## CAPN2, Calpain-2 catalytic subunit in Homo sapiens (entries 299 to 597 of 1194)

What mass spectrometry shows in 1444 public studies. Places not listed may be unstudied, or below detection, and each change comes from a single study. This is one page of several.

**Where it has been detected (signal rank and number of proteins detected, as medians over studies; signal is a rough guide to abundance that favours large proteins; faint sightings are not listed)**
  skin | no. 500 of 3400 (11 studies, middle half 430 to 630)
  carotid atherosclerotic plaque | no. 470 of 3000 (2 studies, 240 to 700)
  drain fluid | no. 330 of 1500 (1 study)
  RPE1 cells | no. 470 of 3000 (6 studies, 160 to 630)
  testicular peritubular cells | no. 440 of 2600 (2 studies, 400 to 480)
  breast | no. 410 of 2300 (4 studies, 260 to 730)
  craniopharyngioma | no. 520 of 3600 (1 study)
  colon goblet cells | no. 720 of 6800 (1 study)
  mesangial cells | no. 720 of 6800 (1 study)
  adipose tissue mast cells | no. 480 of 3000 (1 study)
  brainstem | no. 550 of 4000 (1 study)
  A375 cells | no. 660 of 5600 (16 studies, middle half 550 to 880)
  colorectal adenoma | no. 640 of 5200 (2 studies, 620 to 650)
  RERF-LC-KJ cells | no. 500 of 3300 (1 study)
  iPSC-derived cardiomyocytes | no. 680 of 6000 (7 studies, 310 to 3700)
  thyroid gland | no. 560 of 4000 (3 studies, 480 to 810)
  SKOV3-IP1 cells | no. 700 of 6300 (1 study)
  RD cells | no. 780 of 7700 (2 studies, 720 to 840)
  aortic valve | no. 550 of 3800 (1 study)
  synovial membrane | no. 740 of 7000 (1 study)
  ReN-derived astrocytes | no. 430 of 2300 (1 study)
  SW480 cells | no. 730 of 6500 (9 studies, middle half 540 to 750)
  macrophages | no. 540 of 3600 (2 studies, 440 to 650)
  dental pulp | no. 270 of 870 (1 study)
  naive T cells | no. 670 of 5400 (1 study)
  HFFF2 cells (Homo sapiens with Human betaherpesvirus 5) | no. 750 of 6800 (1 study)
  EBC-1 cells | no. 640 of 5000 (2 studies, 500 to 780)
  ovarian carcinoma | no. 610 of 4400 (1 study)
  UPMM3 cells | no. 520 of 3200 (1 study)
  esophagus | no. 490 of 2800 (6 studies, 300 to 910)
  skin mast cells | no. 500 of 2900 (1 study)
  OE33 cells | no. 620 of 4600 (2 studies, 320 to 930)
  iPSC-derived retinal pigment epithelium | no. 800 of 7600 (1 study)
  mammary xenograft tumor (Homo sapiens with Mus musculus) | no. 850 of 8300 (1 study)
  SK-N-SH cells | no. 540 of 3300 (1 study)
  glioblastoma | no. 550 of 3400 (8 studies, middle half 380 to 630)
  A673 cells | no. 720 of 5900 (2 studies, 470 to 970)
  olfactory mucosa | no. 540 of 3300 (1 study)
  thrombus | no. 450 of 2300 (1 study)
  BLM cells | no. 830 of 7700 (1 study)
  pancreas | no. 640 of 4500 (5 studies, 330 to 710)
  visceral adipose tissue | no. 450 of 2300 (3 studies, 210 to 460)
  BEAS-2B cells | no. 680 of 5100 (2 studies, 610 to 760)
  IMR-90 cells | no. 830 of 7500 (1 study)
  bone marrow plasma cells | no. 670 of 4900 (2 studies, 560 to 780)
  HFF-1 cells (Homo sapiens with Human betaherpesvirus 5) | no. 690 of 5100 (1 study)
  nasal secretions | no. 360 of 1400 (1 study)
  monocyte-derived mature dendritic cells (Homo sapiens with Human alphaherpesvirus 1) | no. 600 of 3900 (1 study)
  esophageal epithelium | no. 480 of 2500 (1 study)
  LPS141 cells | no. 790 of 6600 (1 study)
  ovarian clear cell carcinoma cells | no. 760 of 6100 (1 study)
  melanoma | no. 840 of 7300 (3 studies, 530 to 880)
  HFF cells infected with parasites (Toxoplasma gondii with Homo sapiens) | no. 620 of 4000 (1 study)
  iPSC-derived astrocytes (Homo sapiens with JC polyomavirus) | no. 850 of 7600 (1 study)
  A549-ACE2 cells | no. 740 of 5700 (3 studies, 430 to 920)
  subcutaneous adipose tissue | no. 550 of 3100 (4 studies, 270 to 1100)
  exocrine pancreas parenchyma | no. 490 of 2500 (1 study)
  breast tumor | no. 600 of 3700 (8 studies, middle half 510 to 780)
  SK-MEL-28 cells | no. 830 of 7000 (2 studies, 370 to 1300)
  JSQ-3 cells | no. 570 of 3300 (1 study)
  oral squamous cell carcinoma | no. 680 of 4600 (1 study)
  bile duct | no. 530 of 2800 (2 studies, 520 to 540)
  right ventricle myocardium | no. 520 of 2600 (1 study)
  ovary | no. 610 of 3600 (2 studies, 590 to 630)
  SeAx cells | no. 600 of 3500 (1 study)
  colorectal tumor | no. 640 of 4000 (5 studies, 300 to 1100)
  left atrium | no. 740 of 5300 (1 study)
  pancreatic islets | no. 700 of 4700 (3 studies, 400 to 1000)
  proximal tubular epithelial cells | no. 810 of 6400 (1 study)
  AC16 cells | no. 820 of 6500 (2 studies, 720 to 920)
  midbrain organoids | no. 810 of 6300 (1 study)
  entorhinal cortex | no. 710 of 4800 (1 study)
  dermis | no. 490 of 2300 (3 studies, 230 to 620)
  mature monocyte-derived dendritic cells (Homo sapiens with human herpesvirus 2) | no. 640 of 3800 (1 study)
  low-grade serous ovarian carcinoma cell lines | no. 760 of 5500 (1 study)
  paraganglioma | no. 610 of 3500 (1 study)
  SCC61 cells | no. 600 of 3300 (1 study)
  monocyte-derived mature dendritic cells (Homo sapiens with Human alphaherpesvirus 2) | no. 650 of 3900 (1 study)
  pancreatic stellate cells | no. 550 of 2800 (2 studies, 270 to 840)
  choroid plexus organoids | no. 840 of 6300 (1 study)
  testis | no. 660 of 3900 (2 studies, 210 to 1100)
  rectal cancer | no. 670 of 4000 (1 study)
  conventional CD4+ T cells | no. 580 of 3000 (1 study)
  epidermis of skin equivalent | no. 640 of 3700 (1 study)
  trophoblast stem cells | no. 780 of 5200 (2 studies, 550 to 1000)
  HPDE cells | no. 540 of 2500 (1 study)
  astrocytes (Homo sapiens with Severe acute respiratory syndrome coronavirus 2) | no. 810 of 5600 (1 study)
  SiHa cells (Homo sapiens with Human papillomavirus type 16) | no. 680 of 3900 (1 study)
  mammary gland | no. 330 of 950 (1 study)
  mature monocyte-derived dendritic cells (Homo sapiens with human herpesvirus 1) | no. 660 of 3800 (1 study)
  pancreatic cancer cells | no. 860 of 6300 (3 studies, 490 to 1300)
  lymph node | no. 490 of 2000 (1 study)
  RCC4 cells | no. 860 of 6300 (1 study)
  CD4+ T cells | no. 790 of 5300 (2 studies, 670 to 900)
  C-28/I2 cells | no. 670 of 3800 (1 study)
  sonicate fluid | no. 570 of 2700 (1 study)
  HLE-B3 cells | no. 740 of 4600 (1 study)
  lung alveoli | no. 450 of 1700 (1 study)
  KM12SM cells | no. 900 of 6700 (1 study)
  monocyte-derived mature dendritic cells | no. 680 of 3900 (1 study)
  monocyte-derived dendritic cells | no. 510 of 2100 (1 study)
  1BR3-hTERT cells | no. 950 of 7400 (1 study)
  coronary artery smooth muscle cells | no. 660 of 3600 (2 studies, 270 to 1000)
  colon | no. 730 of 4400 (7 studies, 430 to 1100)
  CD8+ CAR-T cells | no. 880 of 6400 (1 study)
  medulloblastoma | no. 970 of 7700 (2 studies, 650 to 1300)
  cartilage | no. 280 of 620 (1 study)
  differentiated neurons | no. 640 of 3200 (1 study)
  liver metastasis | no. 940 of 7000 (1 study)
  LN-229 cells | no. 500 of 2000 (2 studies, 310 to 690)
  AC16 cells (Homo sapiens with Severe acute respiratory syndrome coronavirus 2) | no. 750 of 4400 (1 study)
  pancreatic neuroendocrine neoplasm | no. 950 of 7000 (1 study)
  H4 cells | no. 820 of 5100 (1 study)
  circulating osteoprogenitor cells | no. 610 of 2900 (1 study)
  3D intestinal model (Homo sapiens with Entamoeba histolytica) | no. 400 of 1200 (1 study)
  hepatocyte-like cells | no. 660 of 3300 (1 study)
  colon cancer cells | no. 900 of 6100 (1 study)
  THP-1 cells (Homo sapiens with Semliki Forest virus) | no. 810 of 4900 (1 study)
  ileum | no. 680 of 3500 (1 study)
  epidermis | no. 500 of 1900 (3 studies, 340 to 1300)
  2-cell embryo | no. 900 of 6100 (1 study)
  adrenal gland | no. 920 of 6300 (3 studies, 610 to 1100)
  LS1034 cells | no. 1000 of 7900 (1 study)
  Hs68 cells | no. 400 of 1200 (1 study)
  left ventricle myocardium | no. 610 of 2700 (2 studies, 520 to 710)
  cerebellum | no. 720 of 3700 (5 studies, 530 to 1300)
  exocrine pancreas | no. 900 of 5800 (2 studies, 870 to 920)
  skull | no. 770 of 4200 (2 studies, 620 to 910)
  cardiac microtissue | no. 680 of 3300 (1 study)
  GP2d cells | no. 930 of 6200 (1 study)
  carotid artery | no. 420 of 1300 (2 studies, 260 to 590)
  Caco-2 cells (Homo sapiens with Severe acute respiratory syndrome coronavirus 2) | no. 850 of 5100 (4 studies, 830 to 1000)
  type 2 skeletal muscle fibers | no. 520 of 1900 (1 study)
  meninges | no. 630 of 2800 (2 studies, 500 to 760)
  A375R cells | no. 900 of 5600 (1 study)
  intrahepatic cholangiocarcinoma cell lines | no. 620 of 2700 (1 study)
  glioblastoma tumor | no. 670 of 3100 (1 study)
  UPMM2 cells | no. 660 of 3000 (1 study)
  patient-derived tumoroids | no. 990 of 6600 (1 study)
  H292 cells | no. 500 of 1700 (1 study)
  tonsil | no. 730 of 3600 (2 studies, 710 to 750)
  OCI-AML2 cells | no. 880 of 5200 (2 studies, 660 to 1100)
  HCA2 fibroblasts | no. 540 of 2000 (1 study)
  SF188 cells | no. 650 of 2800 (1 study)
  left ventricle | no. 870 of 5000 (5 studies, 760 to 1200)
  CHME3 cells | no. 760 of 3800 (1 study)
  SW620 cells | no. 880 of 5000 (6 studies, 600 to 1600)
  143B cells | no. 830 of 4500 (1 study)
  iPSC-derived neural cells | no. 1100 of 8300 (1 study)
  mature monocyte-derived dendritic cells | no. 760 of 3800 (1 study)
  head and neck squamous cell carcinoma tumor | no. 1200 of 9200 (1 study)
  germinal vesicle oocytes | no. 970 of 6000 (1 study)
  pancreatic duct-like organoids | no. 900 of 5200 (2 studies, 470 to 1300)
  NCH82 cells | no. 640 of 2600 (1 study)
  HCC1937 cells | no. 800 of 4100 (1 study)
  MDA-MB-415 cells | no. 800 of 4000 (1 study)
  urothelial tumoroids | no. 780 of 3800 (1 study)
  fibroblastic foci | no. 560 of 2000 (2 studies, 500 to 630)
  H1975 cells | no. 690 of 3000 (1 study)
  LS180 cells | no. 1300 of 11000 (1 study)
  saliva | no. 440 of 1200 (1 study)
  SQ20B cells | no. 720 of 3200 (1 study)
  left atrial appendage | no. 590 of 2200 (1 study)
  gastric cancer cell lines | no. 1100 of 7500 (1 study)
  sputum | no. 550 of 1800 (3 studies, 380 to 1300)
  Caco-2 cells | no. 860 of 4500 (7 studies, 460 to 1700)
  peripheral blood mononuclear cells | no. 990 of 5900 (5 studies, 680 to 1700)
  astrocytes (Homo sapiens with Human immunodeficiency virus 1 with Severe acute respiratory syndrome coronavirus 2) | no. 970 of 5600 (1 study)
  skin tumor | no. 1000 of 6500 (1 study)
  T cells | no. 810 of 3900 (6 studies, 200 to 1200)
  alveoli | no. 490 of 1400 (1 study)
  perirhinal cortex | no. 910 of 4900 (1 study)
  RMG-1 cells | no. 660 of 2500 (1 study)
  HFE cells | no. 540 of 1700 (1 study)
  kidney | no. 730 of 3100 (8 studies, middle half 640 to 760)
  THP-1 cells | no. 880 of 4400 (19 studies, middle half 720 to 1500)
  T24 cells | no. 720 of 3000 (3 studies, 670 to 810)
  oral squamous cell carcinoma tissue | no. 550 of 1700 (1 study)
  liver spheroids | no. 1000 of 5900 (1 study)
  gastric tumor stroma | no. 520 of 1500 (1 study)
  uterine fluid | no. 660 of 2400 (1 study)
  right atrium | no. 970 of 5200 (2 studies, 910 to 1000)
  transplanted colon organoids | no. 920 of 4700 (1 study)
  DLD-1 cells | no. 870 of 4200 (8 studies, middle half 780 to 980)
  placental villi | no. 760 of 3200 (1 study)
  LN-18 cells | no. 640 of 2300 (1 study)
  patient-derived glioblastoma cells | no. 860 of 4100 (1 study)
  NCI-H838 cells | no. 760 of 3100 (1 study)
  Purkinje cells | no. 790 of 3400 (1 study)
  monocyte-derived macrophages | no. 890 of 4300 (9 studies, middle half 790 to 1100)
  myocardium | no. 720 of 2800 (1 study)
  trigeminal ganglion | no. 650 of 2300 (1 study)
  PNT1A cells | no. 1000 of 5300 (1 study)
  peripheral blood leukemia cells | no. 1000 of 5600 (3 studies, 1000 to 1500)
  thyroid | no. 600 of 1900 (3 studies, 540 to 710)
  oocytes | no. 600 of 1900 (1 study)
  heart | no. 810 of 3500 (4 studies, 720 to 1000)
  granulosa cells | no. 870 of 4000 (4 studies, 400 to 1400)
  QBI-293 cells | no. 1200 of 7000 (1 study)
  heart left ventricle | no. 770 of 3100 (5 studies, 720 to 1700)
  SK-N-SH cells (Homo sapiens with Severe acute respiratory syndrome coronavirus 2) | no. 940 of 4600 (1 study)
  type 1 skeletal muscle fibers | no. 600 of 1900 (1 study)
  lymph node perfusate | no. 530 of 1500 (1 study)
  HK-2 cells (Homo sapiens with Severe acute respiratory syndrome coronavirus 2) | no. 910 of 4300 (1 study)
  iPSC-derived cardioids | no. 940 of 4600 (1 study)
  SH-SY5Y cells | no. 1200 of 7100 (14 studies, middle half 950 to 1500)
  cardiac organoids | no. 1000 of 5200 (2 studies, 700 to 1300)
  induced regulatory T cells | no. 820 of 3500 (1 study)
  MM.1S cells | no. 1000 of 5600 (8 studies, middle half 920 to 1500)
  cerebral cortex | no. 1000 of 5500 (4 studies, 1000 to 1100)
  alveolar type 2 epithelial cells | no. 710 of 2600 (1 study)
  HT-29 cells | no. 1200 of 7100 (6 studies, 980 to 1600)
  ascending colon | no. 670 of 2300 (1 study)
  OE19 cells | no. 800 of 3200 (1 study)
  OPM-2 cells | no. 1300 of 8100 (1 study)
  CD8+ T cells | no. 690 of 2400 (4 studies, 380 to 1500)
  HGEK-16 gingival keratinocytes (Homo sapiens with Aggregatibacter aphrophilus) | no. 820 of 3300 (1 study)
  sweat | no. 430 of 920 (2 studies, 430 to 440)
  BT-474 cells | no. 1100 of 5800 (4 studies, 570 to 1900)
  medulloblastoma tumor | no. 1300 of 8300 (1 study)
  placental villi (Homo sapiens with Zika virus) | no. 820 of 3200 (1 study)
  HepaRG cells | no. 680 of 2200 (3 studies, 640 to 710)
  KBM-7 cells | no. 1300 of 7500 (1 study)
  NLF cells | no. 870 of 3600 (1 study)
  tubulointerstitium | no. 520 of 1300 (1 study)
  mature scar | no. 550 of 1400 (1 study)
  tumor interstitial fluid | no. 700 of 2200 (1 study)
  stem cell-derived islets | no. 1000 of 4700 (1 study)
  HGEK-16 gingival keratinocytes (Homo sapiens with Aggregatibacter actinomycetemcomitans) | no. 850 of 3300 (1 study)
  decidua | no. 640 of 1900 (1 study)
  neural progenitor cells | no. 1100 of 5700 (5 studies, 520 to 2100)
  abdominal aorta | no. 360 of 600 (1 study)
  SCaBER cells | no. 1100 of 5400 (1 study)
  SNU-475 cells | no. 470 of 1000 (1 study)
  HGEK-16 gingival keratinocytes | no. 830 of 3100 (1 study)
  colon organoids | no. 1000 of 4800 (2 studies, 620 to 1400)
  iPSC-derived midbrain dopaminergic neurons | no. 1200 of 6800 (2 studies, 890 to 1600)
  T47D cells | no. 1000 of 4800 (7 studies, 450 to 2500)
  LP-1 cells | no. 1400 of 8100 (1 study)
  KM12 cells | no. 1100 of 5500 (2 studies, 860 to 1400)
  colorectal cancer organoids | no. 1000 of 4600 (4 studies, 770 to 2200)
  D283 Med cells | no. 1500 of 9600 (1 study)
  brain organoids (Homo sapiens with Oropouche virus) | no. 1100 of 5200 (1 study)
  high-grade glioma | no. 910 of 3500 (2 studies, 890 to 930)
  MV4-11 cells | no. 1200 of 6300 (6 studies, 790 to 2100)
  temporal cortex | no. 1100 of 4800 (2 studies, 940 to 1200)
  parietal cortex | no. 950 of 3700 (1 study)
  PANC-1 and stellate cell co-culture | no. 730 of 2200 (1 study)
  HFE145 cells | no. 760 of 2400 (1 study)
  3D intestinal model | no. 510 of 1100 (1 study)
  bone marrow-derived mesenchymal stromal cells | no. 400 of 650 (1 study)
  right atrial appendage | no. 990 of 3900 (1 study)
  neural stem cells | no. 1400 of 8400 (2 studies, 1000 to 1900)
  MD55A3 cells | no. 1400 of 7700 (1 study)
  retina | no. 1000 of 4100 (2 studies, 940 to 1100)
  substantia nigra | no. 1100 of 4800 (3 studies, 1100 to 1500)
  lymphoma cell lines | no. 1500 of 9100 (1 study)
  skeletal muscle | no. 730 of 2100 (17 studies, middle half 580 to 890)
  RC-K8 cells | no. 1400 of 7800 (1 study)
  RT-112 cells | no. 800 of 2600 (2 studies, 170 to 1400)
  diffuse intrinsic pontine glioma cells | no. 920 of 3300 (1 study)
  activated CD4+ T cells | no. 930 of 3400 (1 study)
  ERα-CALUX cells | no. 1100 of 4700 (1 study)
  blood serum | no. 580 of 1300 (1 study)
  HGEK-16 gingival keratinocytes (Homo sapiens with Aggregatibacter aphrophilus with Aggregatibacter actinomycetemcomitans) | no. 930 of 3300 (1 study)
  peripheral blood AML blasts | no. 1200 of 5500 (1 study)
  NCI-H292 cells | no. 730 of 2000 (1 study)
  SW48 cells | no. 940 of 3400 (1 study)
  HEK293 cells | no. 1200 of 5700 (50 studies, middle half 1000 to 1500)
  CuFi-5 cells | no. 980 of 3700 (1 study)
  cortical organoids | no. 1100 of 4900 (4 studies, 840 to 2000)
  THP-1 cells (Homo sapiens with Mycobacterium marinum) | no. 900 of 3100 (1 study)
  SU-DIPGXIII cells | no. 830 of 2600 (1 study)
  HBLAK cells | no. 800 of 2400 (1 study)
  CD4+ CAR-T cells | no. 1200 of 5100 (1 study)
  differentiated neural progenitor cells | no. 1300 of 5900 (1 study)
  mural thrombus | no. 690 of 1700 (1 study)
  iPSC-derived cortical neurons | no. 1200 of 5500 (2 studies, 1100 to 1400)
  HEK293 Flp-In cells | no. 1500 of 8400 (1 study)
  white matter | no. 840 of 2600 (5 studies, 420 to 1200)
  UMRC-2 cells | no. 820 of 2400 (1 study)
  2102Ep cells | no. 950 of 3200 (1 study)
  iPSC-derived neuronal cells | no. 1500 of 7600 (1 study)
  gingiva | no. 640 of 1400 (1 study)
  CD34+ hematopoietic stem/progenitor cells | no. 1400 of 7000 (1 study)
  temporal artery | no. 1100 of 4200 (1 study)
  pancreatic β-like cell spheroids | no. 830 of 2400 (1 study)
  muscle-tendon tissue | no. 940 of 3000 (1 study)
  kidney tubules | no. 1200 of 5000 (1 study)
  interventricular septum | no. 1300 of 5400 (1 study)
  jejunal mucosa | no. 1400 of 6400 (1 study)
  epidermal keratinocytes | no. 790 of 2100 (2 studies, 160 to 1400)
  prefrontal cortex | no. 1200 of 5100 (2 studies, 710 to 1800)
  fibroblasts (Homo sapiens with Human betaherpesvirus 5) | no. 1500 of 6900 (1 study)
  epiretinal membrane | no. 600 of 1200 (1 study)
  JJN-3 cells | no. 1600 of 8400 (1 study)
  frontal cortex | no. 1100 of 3700 (5 studies, 980 to 1500)
  CA1 region of hippocampus | no. 1300 of 5300 (1 study)
  HEK293T cells (Homo sapiens with Severe acute respiratory syndrome coronavirus 2) | no. 1300 of 5200 (1 study)